Title: Homo sapiens AGPAT4, 1-acyl-sn-glycerol-3-phosphate acyltransferase delta

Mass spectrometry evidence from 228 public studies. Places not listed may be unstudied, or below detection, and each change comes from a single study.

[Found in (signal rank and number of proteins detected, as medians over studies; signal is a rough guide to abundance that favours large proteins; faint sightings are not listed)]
  telencephalic organoids; no. 1400 of 5900 (1 study)
  double-positive cells; no. 1400 of 5800 (1 study)
  white matter; no. 1300 of 4700 (2 studies, 890 to 1700)
  iPSC-derived dopaminergic neurons; no. 1800 of 8800 (1 study)
  neurons; no. 1500 of 5800 (1 study)
  neural stem cells; no. 2000 of 8400 (2 studies, 1100 to 2800)
  induced hepatocytes; no. 1700 of 5900 (1 study)
  induced neurons; no. 1900 of 7600 (3 studies, 1800 to 4100)
  articular chondrocytes; no. 2000 of 7200 (1 study)
  iPSC-derived neurons; no. 2000 of 6900 (5 studies, 1300 to 3000)
  lentoid bodies; no. 2300 of 8700 (1 study)
  iPSC-derived neural cells; no. 2300 of 8300 (1 study)
  iPSC-derived cortical neurons; no. 2000 of 5500 (2 studies, 1100 to 2900)
  IMR-90 cells; no. 2400 of 7500 (1 study)
  iPSC-derived midbrain dopaminergic neurons; no. 2400 of 6800 (2 studies, 1500 to 3400)
  1411H cells; no. 1400 of 2100 (1 study)
  substantia nigra; no. 2200 of 5000 (2 studies, 2000 to 2400)
  cerebral organoids; no. 2400 of 6100 (6 studies, 1900 to 3600)
  cortical organoids; no. 2300 of 5500 (2 studies, 2200 to 2400)
  GSC456 glioblastoma stem cells; no. 2700 of 7000 (1 study)
  RH36 cells; no. 2100 of 4300 (1 study)
  neural progenitor cells; no. 2800 of 7300 (3 studies, 1600 to 4400)
  entorhinal cortex; no. 2300 of 4800 (1 study)
  astrocytes; no. 2500 of 5600 (1 study)
  CA1 region of hippocampus; no. 2500 of 5300 (1 study)
  iPSC-derived cardiomyocytes; no. 2700 of 6400 (4 studies, 2200 to 4700)
  differentiated neural progenitor cells; no. 2700 of 5900 (1 study)
  cortical plate; no. 1800 of 2600 (1 study)
  iPSC-derived neuronal cells; no. 3000 of 7600 (1 study)
  proximal tubular epithelial cells; no. 2800 of 6400 (1 study)
  TT cells; no. 3100 of 8100 (1 study)
  iPSC-derived astrocytes; no. 2700 of 6100 (2 studies, 1300 to 4100)
  iPSC-derived astrocytes (Homo sapiens with JC polyomavirus); no. 3100 of 7600 (1 study)
  hippocampus; no. 2600 of 5300 (1 study)
  bronchial epithelial cells; no. 2200 of 3700 (1 study)
  iPSC-derived cardiac cells; no. 3000 of 6800 (1 study)
  dermal fibroblasts; no. 2800 of 5900 (3 studies, 2400 to 5400)
  pluripotent stem cell-derived neurons; no. 2300 of 4100 (1 study)
  NCI-H1975 cells; no. 3300 of 7900 (1 study)
  hippocampal graft (Homo sapiens with Mus musculus); no. 3200 of 7600 (1 study)
  N/TERT-1 keratinocytes; no. 3100 of 6900 (1 study)
  brain; no. 2600 of 4900 (4 studies, 2200 to 3200)
  perirhinal cortex; no. 2700 of 4900 (1 study)
  T-REx-293 cells; no. 3600 of 8900 (1 study)
  temporal cortex; no. 2700 of 4800 (2 studies, 2000 to 3300)
  astrocytes (Homo sapiens with Human immunodeficiency virus 1 with Severe acute respiratory syndrome coronavirus 2); no. 2900 of 5600 (1 study)
  dentate gyrus; no. 2700 of 4900 (1 study)
  astrocytes (Homo sapiens with Severe acute respiratory syndrome coronavirus 2); no. 2900 of 5600 (1 study)
  U-87 MG cells; no. 3400 of 7400 (3 studies, 1400 to 4700)
  midbrain organoids; no. 3100 of 6300 (1 study)
  embryoid bodies; no. 2700 of 4700 (1 study)
  hESC-derived organoids; no. 3400 of 7200 (1 study)
  SaOS-2 cells; no. 3300 of 7000 (1 study)
  mesenchymal stem cells; no. 3300 of 6800 (1 study)
  renal proximal tubular epithelial cells; no. 3200 of 6400 (1 study)
  SK-N-BE(2) cells; no. 3100 of 5600 (1 study)
  SK-N-BE(2) cells (Homo sapiens with Human alphaherpesvirus 3); no. 3200 of 5600 (1 study)
  LGG275 astrocytoma cells; no. 3100 of 5300 (1 study)
  renal proximal tubular epithelial cells (Homo sapiens with BK polyomavirus); no. 3400 of 6400 (1 study)
  synovial membrane; no. 3600 of 7000 (1 study)
  glioma stem cells; no. 4000 of 8500 (2 studies, 3800 to 4100)
  LPS141 cells; no. 4000 of 8200 (1 study)
  cerebral cortex; no. 3300 of 5600 (3 studies, 2900 to 3700)
  kidney tubular epithelial cells; no. 4200 of 9200 (1 study)
  brainstem; no. 2800 of 4000 (1 study)
  DAOY cells; no. 3700 of 7000 (1 study)
  iPSC-derived midbrain progenitor cells; no. 3600 of 6700 (1 study)
  HSMM-C3 cells; no. 2900 of 4100 (1 study)
  embryonic stem cells; no. 4000 of 8100 (4 studies, 2400 to 4200)
  Flp-In T-REx 293 cells; no. 4100 of 8300 (1 study)
  medulloblastoma tumor; no. 4100 of 8300 (1 study)
  MEG-01 cells; no. 3900 of 7300 (2 studies, 2600 to 5100)
  MDA-MB-231 cells; no. 3600 of 6100 (6 studies, 1700 to 6300)
  iPSC-derived endothelial cells; no. 3800 of 6700 (1 study)
  microglia; no. 3900 of 7200 (1 study)
  D283 Med cells; no. 4500 of 9600 (1 study)
  brain organoids (Homo sapiens with Oropouche virus); no. 3400 of 5200 (1 study)
  induced pluripotent stem cells; no. 4100 of 7900 (11 studies, middle half 3700 to 4500)
  U251 cells; no. 3800 of 6500 (2 studies, 3600 to 4000)
  SUM159PT cells; no. 3800 of 6400 (3 studies, 3000 to 4000)
  pancreatic cancer cells; no. 3800 of 6300 (1 study)
  HCT116 cells; no. 3500 of 5400 (2 studies, 3200 to 3900)
  medulloblastoma; no. 4200 of 7700 (2 studies, 4100 to 4300)
  HEK293 cells; no. 4100 of 7300 (16 studies, middle half 3900 to 4800)
  RD cells; no. 4300 of 7700 (2 studies, 2700 to 5900)
  HFFF-TERT fibroblasts (Homo sapiens with Human betaherpesvirus 5); no. 4100 of 7000 (2 studies, 3800 to 4400)
  OVCAR-3 cells; no. 4200 of 7300 (1 study)
  monocyte-derived macrophages; no. 3800 of 5800 (4 studies, 2200 to 4600)
  SH-SY5Y cells; no. 4300 of 7500 (5 studies, 4000 to 4900)
  A673 cells; no. 4000 of 6300 (1 study)
  BT-549 cells; no. 4200 of 7200 (2 studies, 3600 to 4800)
  BLM cells; no. 4400 of 7700 (1 study)
  fibroblasts (Homo sapiens with human cytomegalovirus); no. 4100 of 6600 (1 study)
  OV231 cells; no. 4400 of 7200 (1 study)
  bone marrow mesenchymal stromal cells; no. 4000 of 5800 (1 study)
  foreskin fibroblasts; no. 4900 of 9000 (1 study)
  hepatic stellate cells; no. 4200 of 6400 (1 study)
  adrenal gland; no. 4100 of 6300 (1 study)
  DKFZ-BT66 cells; no. 4000 of 5700 (1 study)
  synovial fibroblasts; no. 4100 of 6000 (1 study)
  HEK293T cells; no. 4600 of 7600 (8 studies, middle half 3400 to 5000)
  K562 cells; no. 4600 of 7500 (1 study)
  GAMG cells; no. 4400 of 7000 (2 studies, 4300 to 4600)
  U2OS cells; no. 4500 of 7200 (4 studies, 2600 to 5500)
  cardiac organoids; no. 4400 of 6600 (1 study)
  bone marrow mesenchymal stem cells; no. 4600 of 7100 (1 study)
  liver sinusoidal endothelial cells; no. 4500 of 6800 (1 study)
  NB1 cells; no. 5000 of 8300 (2 studies, 4600 to 5400)
  HFFF2 cells (Homo sapiens with Human betaherpesvirus 5); no. 4600 of 6800 (1 study)
  ARPE-19 cells; no. 5100 of 8300 (1 study)
  pancreatic tumor; no. 4900 of 7600 (1 study)
  Huh7 cells; no. 5800 of 10000 (2 studies, 4100 to 7400)
  prefrontal cortex; no. 5300 of 8500 (1 study)
  retinal pigment epithelium; no. 4900 of 7100 (1 study)
  Jurkat cells; no. 5100 of 7500 (1 study)
  PC-3 cells; no. 5400 of 8300 (2 studies, 5100 to 5600)
  BE(2)-C cells; no. 5100 of 7400 (1 study)
  HEK293 Flp-In cells; no. 5500 of 8400 (1 study)
  PSN1 cells; no. 5700 of 8900 (1 study)
  blood outgrowth endothelial cells; no. 5600 of 8300 (1 study)
  liver endothelial cells; no. 5800 of 8400 (1 study)
  LS180 cells; no. 6800 of 11000 (1 study)
  lymphoma cell lines; no. 6300 of 9100 (1 study)

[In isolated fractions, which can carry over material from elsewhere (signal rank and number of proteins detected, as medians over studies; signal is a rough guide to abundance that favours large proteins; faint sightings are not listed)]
  HEK293T cells, REEP5-positive ER membrane vesicles; no. 310 of 3700 (1 study)
  spinal cord, synaptoneurosomes; no. 880 of 5500 (1 study)
  brain white matter, myelin; no. 900 of 4600 (1 study)
  iPSC-derived cortical neurons, insoluble fraction; no. 890 of 3200 (1 study)
  neuroblastoma xenograft, plasma membrane; no. 1100 of 4400 (1 study)
  HEK293T cells, microsomes; no. 1400 of 6400 (1 study)
  IMR-5 cells, plasma membrane; no. 1300 of 4500 (1 study)

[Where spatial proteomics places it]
  endoplasmic reticulum; Flp-In 293 cells, HEK293 cells, U2OS cells, iNeurons
  endoplasmic reticulum, including peroxisome; NCI-H322 cells

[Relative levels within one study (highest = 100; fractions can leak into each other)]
  central nervous system cancer cell lines 100, kidney cancer cell lines 52, soft tissue cancer cell lines 48, biliary tract cancer cell lines 46, down to haematopoietic and lymphoid cancer cell lines 14
  BT-549 cells 100, HCC1187 cells 60, HCC1569 cells 51, SK-BR-3 cells 33, down to MCF7 cells 23
  MDA-MB-157 cells 100, CAL-51 cells 87, SUM149PT cells 70, HCC1143 cells 65, down to BT-20 cells 38
  BT-549 cells 100, HCC2157 cells 74, MDA-MB-231 cells 49, HCC1599 cells 41, down to MDA-MB-468 cells 22
  embryoid bodies 100, embryonic stem cells 67, foreskin fibroblasts 49
  embryoid bodies 100, embryonic stem cells 91, foreskin fibroblasts 48
  PEER cells 100, BE-13 cells 67, CCRF-CEM cells 65, Kasumi-10 cells 57, down to HAL-01 cells 11
  TT cells 100, COR-L24 cells 6, KYSE-270 cells 4
  NCI-H1975 cells 100, LPS141 cells 68, BLM cells 48, K562 cells 38, down to SK-MEL-147 cells 22
  fractions of neural stem cells: nucleus 100, whole 70, cytosol 40
  fractions of HEK293T cells: REEP5-positive ER membrane vesicles 100, microsomes 15, whole 8
  fractions of HEK293T cells: SEC61b-positive ER membrane vesicles 100, microsomes 22, whole 12

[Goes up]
  6 Gy irradiation (48 h) vs untreated, in PBRM1 knockout cells, in human 1BR3-hTERT immortalized fibroblasts: 1.6-fold (n=2)
  ITM2B knockdown vs control, in migrasomes purified from human 786-O renal carcinoma cells: 2.1-fold (n=3)
  adrenocortical tumour vs normal adrenal tissue, in adrenal gland tissue from children: 1.6-fold (n=32)
  osteogenic induction for 14 days vs growth medium (day 0), mock control cells, in human ASC/TERT1 adipose-derived mesenchymal stem cells carrying an empty vector: 5.9-fold (n=3)
  schizophrenia patient-derived vs healthy control-derived, in cerebral organoids (35-40 days in vitro) differentiated from human induced pluripotent stem cells: 1.5-fold (n=8)
  cortical organoids (IDMA medium) vs undifferentiated iPSCs, in 10-week cortical organoids differentiated from human induced pluripotent stem cells vs human induced pluripotent stem cells (UCLiOO017-A-1 line): 3.1-fold (n=3)
  cortical organoids (BrainPhys medium) vs undifferentiated iPSCs, in 10-week cortical organoids differentiated from human induced pluripotent stem cells vs human induced pluripotent stem cells (UCLiOO017-A-1 line): 4.5-fold (n=3)
  covalent PIN1 inhibitor CL41 vs DMSO, in cultured human cells: 1.4-fold (n=2)
  covalent PIN1 inhibitor CL71 vs DMSO, in cultured human cells: 1.3-fold (n=2)
  Torin plus ATR inhibitor vs Torin alone, in cultured human cells (FamC set): 1.3-fold (n=4)
  STM METTL3 inhibitor vs DMSO, in cultured human cells: 1.5-fold (n=4)
  14 days of differentiation (PBS) vs undifferentiated, in human neural stem cells differentiated in culture for 14 days vs human neural stem cells in culture: 1.5-fold (n=3)
  60 days of differentiation vs undifferentiated stem cells, in human neocortex-derived neuroepithelial stem cell cultures: 2.3-fold (n=3)
  120 days of differentiation vs undifferentiated stem cells, in human neocortex-derived neuroepithelial stem cell cultures: 1.6-fold (n=2)
  embryoid bodies vs iPSCs, in embryoid bodies differentiated from human hi12 iPSCs vs human hi12 induced pluripotent stem cells: 1.9-fold (n=3)
  embryoid body differentiation vs undifferentiated stem cells, in embryoid bodies differentiated from human H9 embryonic stem cells vs human H9 embryonic stem cells: 1.5-fold (n=3)
  5 µM FRB44 vs untreated, in patient-derived GNS166 glioma stem cells cultured as adherent neural stem cell cultures: 1.6-fold (n=4)
  5 µM FRB56 vs untreated, in patient-derived GNS166 glioma stem cells cultured as adherent neural stem cell cultures: 1.5-fold (n=4)
  ATP5MG-tFT expression vs no fusion protein, in human HEK293 Flp-In T-REx cells: quantified only in ATP5MG-tFT (n=4)
  hypoxia (1% O2, 1 week) vs normoxia (21% O2), in human HEK293 wild-type cells: 1.9-fold (n=3)
  chronic heat stress 39 °C for 4 days vs 37 °C, wild type, in human HEK293T cells: 2.3-fold (n=3)
  chronic heat stress 39 °C for 4 days vs 37 °C, Hsp90α knockout, in human HEK293T cells: 1.9-fold (n=3)
  chronic heat stress 39 °C for 4 days vs 37 °C, Hsp90β knockout, in human HEK293T cells: 1.7-fold (n=3)
  HNF4A SUMO consensus motif mutant (K365R, D367A) vs wild type, at day 9, in hepatic progenitor cells (day 9 of differentiation) derived from human embryonic stem cells: 1.5-fold (n=4)
  HCMV infection (48 h) vs mock, in wild-type cells, in human HFF-1 foreskin fibroblasts: 1.7-fold (n=4)
  HCMV infection (72 h) vs mock, in wild-type cells, in human HFF-1 foreskin fibroblasts: 1.9-fold (n=4)
  HCMV infection (72 h) vs mock, in ZAP knockout cells, in human HFF-1 foreskin fibroblasts: quantified only in KO HCMV 72h (n=4)
  PHD2 and GSTP1 double knockout vs control, in human HT29 colorectal cancer cells: 2.1-fold (n=3)
  induced hepatocytes vs iPSCs, both control, in induced hepatocytes differentiated from human iPSCs in culture vs human induced pluripotent stem cells: 2.4-fold (n=5)
  Ngn2-induced neurons (18 days) vs hiPSCs, in human hiPSC-derived Ngn2-induced neurons vs human hiPSCs: 3-fold (n=2)
  day 1 vs day 0 of neuronal differentiation, in H9 human embryonic stem cells differentiating into induced neurons by NGN2 induction: 2.3-fold (n=2)
  day 2 vs day 0 of neuronal differentiation, in H9 human embryonic stem cells differentiating into induced neurons by NGN2 induction: 3-fold (n=2)
  day 4 vs day 0 of neuronal differentiation, in H9 human embryonic stem cells differentiating into induced neurons by NGN2 induction: 2.5-fold (n=2)
  day 6 vs day 0 of neuronal differentiation, in H9 human embryonic stem cells differentiating into induced neurons by NGN2 induction: 3-fold (n=2); this study has 4 more such comparisons
  ATG12 knockout vs wild type, in human H9 embryonic stem cell-derived induced neurons at day 20 of differentiation: 1.5-fold (n=4)
  day 7 of neuronal induction vs undifferentiated iPSCs, in human iPSC-derived cells carrying doxycycline-inducible NGN2, cultured feeder-free: 4.4-fold (n=3)
  day 14 of neuronal induction vs undifferentiated iPSCs, in human iPSC-derived cells carrying doxycycline-inducible NGN2, cultured feeder-free: 4.9-fold (n=3)
  day 3 of neuronal differentiation vs undifferentiated iPSCs, in human KOLF2.1J iPSCs differentiated into neurons in culture: 2.6-fold (n=5)
  day 7 of neuronal differentiation vs undifferentiated iPSCs, in human KOLF2.1J iPSCs differentiated into neurons in culture: 10-fold (n=5)
  day 10 of neuronal differentiation vs undifferentiated iPSCs, in human KOLF2.1J iPSCs differentiated into neurons in culture: 7.7-fold (n=5)
  day 14 of neuronal differentiation vs undifferentiated iPSCs, in human KOLF2.1J iPSCs differentiated into neurons in culture: 7.7-fold (n=5); this study has 2 more such comparisons
  day 5 vs day 3 of doxycycline-induced NGN3 differentiation, in human NGN3-inducible iPSC-derived neurons (NGN3m line) differentiated in culture: quantified only in Day 5 (n=3)
  day 4 of differentiation vs day 0 iPSCs, in human Ff-I01 iPSCs differentiated into hepatocyte-like cells in 2D culture: 2.5-fold (n=2)
  day 7 of differentiation vs day 0 iPSCs, in human Ff-I01 iPSCs differentiated into hepatocyte-like cells in 2D culture: 2.2-fold (n=3)
  day 9 of differentiation vs day 0 iPSCs, in human Ff-I01 iPSCs differentiated into hepatocyte-like cells in 2D culture: 2-fold (n=3)
  day 11 of differentiation vs day 0 iPSCs, in human Ff-I01 iPSCs differentiated into hepatocyte-like cells in 2D culture: 2.2-fold (n=3); this study has 2 more such comparisons
  differentiation day 4 (96 h) vs proliferating myoblasts (day -1), in immortalized human KM155C25 skeletal muscle satellite cells: 1.5-fold (n=3)
  day 15 of differentiation vs day 0, wild type, in human LUHMES cells differentiated towards neurons in culture: 4.5-fold (n=3)
  CL1-5 cell line vs CL1-0 cell line, in membrane proteins from human lung adenocarcinoma cell lines: 6.6-fold (n=3)
  palbociclib (7 days) vs DMSO, in serum-containing medium, in human MDA-MB-231 breast cancer cells: 2.2-fold (n=2)
  palbociclib (7 days) vs DMSO, serum-free medium for the last 24 h, in human MDA-MB-231 breast cancer cells: 1.6-fold (n=3)
  IGF1 supplementation vs none, day 9 of differentiation, in primary human myotubes differentiated in culture from skeletal muscle myoblasts in serum-free medium: 1.8-fold (n=4)
  RMC-7977 (168 h) vs DMSO, in human PANC-1 pancreatic cancer cells: 1.5-fold (n=3)
  JWJ-01-306 (5 days) vs DMSO, in human pancreatic ductal adenocarcinoma cells: 2.5-fold (n=3)
  sotorasib plus JWJ-01-306 vs sotorasib alone (5 days), in human pancreatic ductal adenocarcinoma cells: 1.9-fold (n=3)
  day 3 vs day 0 of neuronal induction, 2D culture, in human ReNcell neural stem cells differentiated into neurons: 1.7-fold (n=2)
  day 8 vs day 0 of neuronal induction, 2D culture, in human ReNcell neural stem cells differentiated into neurons: 2.1-fold (n=2)
  day 18 vs day 0 of neuronal induction, 2D culture, in human ReNcell neural stem cells differentiated into neurons: 1.9-fold (n=2)
  day 18 vs day 0 of neuronal induction, 3D culture, in human ReNcell neural stem cells differentiated into neurons: 1.4-fold (n=2)
  CTCF degradation by IAA (48 h) vs untreated, in human SEM B-cell acute lymphoblastic leukemia cells carrying an auxin-inducible degron on CTCF: 1.3-fold (n=3)
  differentiated vs undifferentiated, wild type, in human SH-SY5Y neuroblastoma cells: quantified only in Diff WT (n=3)
  FT671 vs DMSO, undifferentiated, in human SH-SY5Y neuroblastoma cells: quantified only in Undiff FT671 (n=3)
  differentiation for 10 days vs undifferentiated, wild type, in human SH-SY5Y neuroblastoma cells: 2.1-fold (n=3)
  8 days vs 0 min of differentiation, in human pluripotent stem cells differentiating into cerebral organoids: 1.4-fold (n=4)
  FB23-2 (8 µM, 24 h) vs DMSO, in patient-derived SU-DIPGXIII diffuse midline glioma cells: quantified only in FB23-2 (n=3)
  PMA-differentiated M0 macrophages vs undifferentiated THP-1 monocytes, in PMA-differentiated human THP-1 macrophages vs human THP-1 cells: quantified only in M0 (n=3)

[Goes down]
  Torin vs DMSO, in cultured human cells (FamC set): 1.5-fold (n=4)
  cerebral amyloid angiopathy vs non-demented controls (Braak 0-3), in frontal cortex tissue homogenates from human donors: 2.5-fold (n=5)
  interferon gamma (M1 polarisation) vs M-CSF-only control, in surface proteins of human monocyte-derived macrophages differentiated in culture from CD14+ blood monocytes: 4.4-fold (n=2)
  enlarged cells vs contact-inhibited cells, both in palbociclib for 6 days, in human RPE1 cells arrested in G1 with palbociclib: 1.4-fold (n=3)
  32 °C vs 37 °C in non-silencing control cells, in human U-2 OS osteosarcoma cells: quantified only in control 37 °C (n=4)
  MS chronic inactive lesion vs control white matter, in laser-microdissected formalin-fixed post-mortem human brain tissue: quantified only in control white matter (n=3)

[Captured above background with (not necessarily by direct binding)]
  SLC6A8 wild-type pull-down vs GFP alone, in Strep-Tactin pull-downs from human HEK293 Jump-In cells expressing Strep-HA tagged bait: quantified only in SLC6A8 WT (n=2)
  TurboID-NUDT5 vs TurboID-GFP, in streptavidin pull-downs from human HEK293 Flp-In cells expressing doxycycline-induced TurboID-NUDT5, grown with adenosine and biotin vs streptavidin pull-downs from human HEK293 Flp-In cells expressing doxycycline-induced TurboID-GFP, grown with adenosine and biotin: 2.8-fold (n=3)
  biotinylated glycoproteins vs non-biotinylated background, parental cells, in cell surface of human 293T cells: quantified only in PAR surface (n=4)
  FAM134B BiCAP pull-down vs control vector pull-down, in anti-GFP BiCAP pull-downs from human HEK293T cells co-expressing V1 and V2 constructs: 2.5-fold (n=3)
  FAM134B BiCAP pull-down vs control vector pull-down, both with Torin 1, in anti-GFP BiCAP pull-downs from human HEK293T cells co-expressing V1 and V2 constructs: quantified only in FAM134B Torin (n=3)
  TurboID-TMEM120A vs TurboID-NES, in streptavidin pull-downs from ER membrane fractions of human HEK293T cells treated with oleic acid: 4.3-fold (n=3)
  PRICKLE2 miniTurboID vs miniTurboID alone, in streptavidin pull-downs of biotinylated proteins from human HEK293 T-REx cells expressing miniTurboID-V5: 3-fold (n=5)
  PRICKLE3 miniTurboID vs miniTurboID alone, in streptavidin pull-downs of biotinylated proteins from human HEK293 T-REx cells expressing miniTurboID-V5: 3.2-fold (n=5)

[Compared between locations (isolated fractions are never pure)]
  membrane/organelle fraction vs cytosol, resting cells, in Homo sapiens CD4+ T cells: 4.5-fold higher (n=3)
  isolated cerebral vessels vs bulk cortical tissue, in cortical brain tissue of healthy adult humans: 3.2-fold higher (n=4)
  FOXJ1-positive vs FOXJ1-negative epithelium, in laser-microdissected epithelial cells from human fallopian tube lesions and high-grade serous carcinoma: 2.3-fold higher (n=25)
  foreskin fibroblasts vs H9 embryonic stem cells, in Homo sapiens: 1.3-fold lower (n=3)
  foreskin fibroblasts vs HS980 embryonic stem cells, in Homo sapiens: 1.9-fold lower (n=3)
  microsomes vs cell lysate, in human HEK293T cells expressing cleavable epitope-tagged REEP5: 1.9-fold higher (n=3)
  microsomes vs cell lysate, in human HEK293T cells expressing cleavable epitope-tagged SEC61b: 1.8-fold higher (n=3)
  HUVECs vs iPSCs, in Homo sapiens: 2.2-fold lower (n=3)
  nucleus vs cytosol, in human neural stem cells: 2.2-fold higher (n=4)
  hSYN1::dTomato+ neurons vs SOX2::EGFP+ progenitors at day 60, in Homo sapiens: 1.3-fold higher (n=3)
  hSYN1::dTomato+ neurons vs SOX2::EGFP+ progenitors at day 90, in Homo sapiens: 1.3-fold higher (n=3)
  hSYN1::dTomato+ neurons vs SOX2::EGFP+ progenitors at day 120, in Homo sapiens: 1.4-fold higher (n=3)